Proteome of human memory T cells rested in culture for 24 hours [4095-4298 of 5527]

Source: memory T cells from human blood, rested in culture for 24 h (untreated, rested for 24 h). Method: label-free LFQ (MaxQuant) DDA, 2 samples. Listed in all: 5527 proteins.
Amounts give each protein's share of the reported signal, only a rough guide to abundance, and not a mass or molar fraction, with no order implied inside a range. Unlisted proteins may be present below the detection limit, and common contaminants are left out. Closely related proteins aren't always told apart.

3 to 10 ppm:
* AFG2B, ATPase family gene 2 protein homolog B
* AGPAT3, 1-acyl-sn-glycerol-3-phosphate acyltransferase gamma
* AKAP11, A-kinase anchor protein 11
* AMBP, Protein AMBP
* ANGEL2, Protein angel homolog 2
* AP1S1, AP-1 complex subunit sigma-1A
* AP4S1, AP-4 complex subunit sigma-1
* APOL2, Apolipoprotein L2
* APOM, Apolipoprotein M
* ARL2, ADP-ribosylation factor-like protein 2
* ATG2A, Autophagy-related protein 2 homolog A
* B3GLCT, Beta-1,3-glucosyltransferase
* BECN1, Beclin-1
* BLOC1S6, Biogenesis of lysosome-related organelles complex 1 subunit 6
* CBX4, E3 SUMO-protein ligase CBX4
* CCDC127, Coiled-coil domain-containing protein 127
* CCDC88C, Protein Daple
* CCNH, Cyclin-H
* CD46, Membrane cofactor protein
* CD84, SLAM family member 5
* CDC26, Anaphase-promoting complex subunit CDC26
* CDC37L1, Hsp90 co-chaperone Cdc37-like 1
* CDIPT, CDP-diacylglycerol--inositol 3-phosphatidyltransferase
* CDK13, Cyclin-dependent kinase 13
* CDK5, Cyclin-dependent kinase 5
* CDKN2C, Cyclin-dependent kinase 4 inhibitor C
* CEP164, Centrosomal protein of 164 kDa
* CERS2, Ceramide synthase 2
* CFAP36, Cilia- and flagella-associated protein 36
* CHD1, Chromodomain-helicase-DNA-binding protein 1
* CHD8, Chromodomain-helicase-DNA-binding protein 8
* CHM, Rab proteins geranylgeranyltransferase component A 1
* CHP1, Calcineurin B homologous protein 1
* CIAO3, Cytosolic iron-sulfur assembly component 3
* CLK3, Dual specificity protein kinase CLK3
* CLPX, ATP-dependent clpX-like chaperone, mitochondrial
* COG1, Conserved oligomeric Golgi complex subunit 1
* COG2, Conserved oligomeric Golgi complex subunit 2
* COG5, Conserved oligomeric Golgi complex subunit 5
* COL1A1, Collagen alpha-1(I) chain
* CORO1C, Coronin-1C
* CRIPT, Cysteine-rich PDZ-binding protein
* CTPS2, CTP synthase 2
* DCTN5, Dynactin subunit 5
* DDA1, DET1- and DDB1-associated protein 1
* DFFB, DNA fragmentation factor subunit beta
* DHCR7, 7-dehydrocholesterol reductase
* DIS3L2, DIS3-like exonuclease 2
* DNAJA4, DnaJ homolog subfamily A member 4
* DNAJC5, DnaJ homolog subfamily C member 5
* DPH5, Diphthine methyl ester synthase
* DPM3, Dolichol-phosphate mannosyltransferase subunit 3
* DPY19L1, Protein C-mannosyl-transferase DPY19L1
* DTNBP1, Dysbindin
* DUSP12, Dual specificity protein phosphatase 12
* E2F4, Transcription factor E2F4
* EGLN1, Egl nine homolog 1
* EMC4, ER membrane protein complex subunit 4
* EMC8, ER membrane protein complex subunit 8
* EMSY, BRCA2-interacting transcriptional repressor EMSY
* FAM118A, Protein FAM118A
* FAM210A, Protein FAM210A
* FAM32A, Protein FAM32A
* FBXO4, F-box only protein 4
* FER1L4, Fer-1-like protein 4
* FOCAD, Focadhesin
* GAMT, Guanidinoacetate N-methyltransferase
* GCFC2, Intron Large complex component GCFC2
* GET4, Golgi to ER traffic protein 4 homolog
* GFM2, Ribosome-releasing factor 2, mitochondrial
* GIPC1, PDZ domain-containing protein GIPC1
* GNB1L, Guanine nucleotide-binding protein subunit beta-like protein 1
* GNE, Bifunctional UDP-N-acetylglucosamine 2-epimerase/N-acetylmannosamine kinase
* GOSR2, Golgi SNAP receptor complex member 2
* GPR183, G-protein coupled receptor 183
* GTF2E2, Transcription initiation factor IIE subunit beta
* GTPBP10, GTP-binding protein 10
* GTPBP6, Putative GTP-binding protein 6
* HDGFL3, Hepatoma-derived growth factor-related protein 3
* HIF1AN, Hypoxia-inducible factor 1-alpha inhibitor
* HIRIP3, HIRA-interacting protein 3
* IFIT2, Interferon-induced protein with tetratricopeptide repeats 2
* IFT27, Intraflagellar transport protein 27 homolog
* IGHV3-7/IGHV3-21/IGHV3-48/…, Immunoglobulin heavy variable 3-7
* IGHV3-74, Immunoglobulin heavy variable 3-74
* INTS11, Integrator complex subunit 11
* JADE2, E3 ubiquitin-protein ligase Jade-2
* KAT5, Histone acetyltransferase KAT5
* KHDC4, KH homology domain-containing protein 4
* LAMTOR4, Ragulator complex protein LAMTOR4
* LDLRAP1, Low density lipoprotein receptor adapter protein 1
* LPCAT3, Lysophospholipid acyltransferase 5
* LRRK1, Leucine-rich repeat serine/threonine-protein kinase 1
* LSG1, Large subunit GTPase 1 homolog
* LSM14B, Protein LSM14 homolog B
* LUZP1, Leucine zipper protein 1
* MADD, MAP kinase-activating death domain protein
* MAP1LC3B/MAP1LC3B2/MAP1LC3A, Microtubule-associated protein 1 light chain 3 beta
* MAP3K4, Mitogen-activated protein kinase kinase kinase 4
* MCUR1, Mitochondrial calcium uniporter regulator 1
* MDM1, Nuclear protein MDM1
* MED29, Mediator of RNA polymerase II transcription subunit 29
* MITD1, MIT domain-containing protein 1
* MON2, Protein MON2 homolog
* MRPL10, Large ribosomal subunit protein uL10m
* MRPL18, Large ribosomal subunit protein uL18m
* MRPL20, Large ribosomal subunit protein bL20m
* MRPL42, Large ribosomal subunit protein mL42
* MRPS16, Small ribosomal subunit protein bS16m
* MRPS28, Small ribosomal subunit protein bS1m
* MRPS33, Small ribosomal subunit protein mS33
* MTFR1L, Mitochondrial fission regulator 1-like
* MTHFSD, Methenyltetrahydrofolate synthase domain-containing protein
* MTIF3, Translation initiation factor IF-3, mitochondrial
* MTRES1, Mitochondrial transcription rescue factor 1
* NDUFV3, NADH dehydrogenase [ubiquinone] flavoprotein 3, mitochondrial
* NKTR, NK-tumor recognition protein
* NOB1, RNA-binding protein NOB1
* NSA2, Ribosome biogenesis protein NSA2 homolog
* NSMCE1, Non-structural maintenance of chromosomes element 1 homolog
* NTHL1, Endonuclease III-like protein 1
* NUDT1, Oxidized purine nucleoside triphosphate hydrolase
* OFD1, Centriole and centriolar satellite protein OFD1
* OPA3, Optic atrophy 3 protein
* ORAI1, Calcium release-activated calcium channel protein 1
* ORC2, Origin recognition complex subunit 2
* ORMDL1/ORMDL2, ORM1-like protein 1
* OXLD1, Oxidoreductase-like domain-containing protein 1
* PBX2, Pre-B-cell leukemia transcription factor 2
* PCM1, Pericentriolar material 1 protein
* PDXP, Chronophin
* PGGHG, Protein-glucosylgalactosylhydroxylysine glucosidase
* PHF23, PHD finger protein 23
* PIGS, GPI-anchor transamidase component PIGS
* PLVAP, Plasmalemma vesicle-associated protein
* POLE4, DNA polymerase epsilon subunit 4
* POLR1F, DNA-directed RNA polymerase I subunit RPA43
* POLR1G, DNA-directed RNA polymerase I subunit RPA34
* POLR2M, DNA-directed RNA polymerase II subunit GRINL1A
* POLR3B, DNA-directed RNA polymerase III subunit RPC2
* PPP4R3B, Serine/threonine-protein phosphatase 4 regulatory subunit 3B
* PRG4, Proteoglycan 4
* PRKAG2, 5'-AMP-activated protein kinase subunit gamma-2
* PTGR2, Prostaglandin reductase 2
* RABGGTB, Geranylgeranyl transferase type-2 subunit beta
* RALBP1, RalA-binding protein 1
* RASGRP1, RAS guanyl-releasing protein 1
* RBM4B, RNA-binding protein 4B
* RDX, Radixin
* RIDA, 2-iminobutanoate/2-iminopropanoate deaminase
* RIMOC1, RAB7A-interacting MON1-CCZ1 complex subunit 1
* RMND5A, E3 ubiquitin-protein transferase RMND5A
* RPS19BP1, Active regulator of SIRT1
* RPS6KB2, Ribosomal protein S6 kinase beta-2
* RRAS, Ras-related protein R-Ras
* RTN4IP1, NAD(P)H oxidoreductase RTN4IP1, mitochondrial
* SARM1, NAD(+) hydrolase SARM1
* SELENOO, Protein adenylyltransferase SelO, mitochondrial
* SETD1B, Histone-lysine N-methyltransferase SETD1B
* SIRT3, NAD-dependent protein deacetylase sirtuin-3, mitochondrial
* SIRT7, NAD-dependent protein deacetylase sirtuin-7
* SLC30A9, Proton-coupled zinc antiporter SLC30A9, mitochondrial
* SMG1, Serine/threonine-protein kinase SMG1
* SNTB1, Beta-1-syntrophin
* SNX18, Sorting nexin-18
* SPIN1, Spindlin-1
* SSBP3, Single-stranded DNA-binding protein 3
* STEEP1, STING ER exit protein
* SURF1, Surfeit locus protein 1
* SURF2, Surfeit locus protein 2
* TAF1, Transcription initiation factor TFIID subunit 1
* TAX1BP3, Tax1-binding protein 3
* TBC1D10A, TBC1 domain family member 10A
* TCF25, Ribosome quality control complex subunit TCF25
* THAP12, 52 kDa repressor of the inhibitor of the protein kinase
* TMCO1, Calcium load-activated calcium channel
* TMEM222, Transmembrane protein 222
* TMEM30A, Cell cycle control protein 50A
* TMEM41B, Transmembrane protein 41B
* TMEM87A, Transmembrane protein 87A
* TMF1, TATA element modulatory factor
* TMUB1, Transmembrane and ubiquitin-like domain-containing protein 1
* TOE1, Target of EGR1 protein 1
* TOMM5, Mitochondrial import receptor subunit TOM5 homolog
* TRERF1, Transcriptional-regulating factor 1
* TREX1, Three-prime repair exonuclease 1
* TTC27, Tetratricopeptide repeat protein 27
* TTC4, Tetratricopeptide repeat protein 4
* UBE2E1, Ubiquitin-conjugating enzyme E2 E1
* UBE2G2, Ubiquitin-conjugating enzyme E2 G2
* UGDH, UDP-glucose 6-dehydrogenase
* VARS2, Valine--tRNA ligase, mitochondrial
* VIPAS39, Spermatogenesis-defective protein 39 homolog
* VPS41, Vacuolar protein sorting-associated protein 41 homolog
* VTI1B, Vesicle transport through interaction with t-SNAREs homolog 1B
* VWF, von Willebrand factor
* WDR64, WD repeat-containing protein 64
* WRAP53, Telomerase Cajal body protein 1
* XIAP, E3 ubiquitin-protein ligase XIAP
* YIPF5, Protein YIPF5
* YPEL5, Protein yippee-like 5
* ZC3H7A, Zinc finger CCCH domain-containing protein 7A
* ZNF428, Zinc finger protein 428
* ZNFX1, NFX1-type zinc finger-containing protein 1